**Oryctolagus cuniculus RPS24 (Small ribosomal subunit protein eS24) [A0A5F9D2E6]**

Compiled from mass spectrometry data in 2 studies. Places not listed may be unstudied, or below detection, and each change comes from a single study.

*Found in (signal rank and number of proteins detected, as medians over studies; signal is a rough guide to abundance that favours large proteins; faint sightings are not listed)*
  liver (Oryctolagus cuniculus with Rabbit haemorrhagic disease virus) | no. 110 of 1200 (1 study)
  liver | no. 130 of 1100 (1 study)
  heart left ventricle | no. 1900 of 4300 (1 study)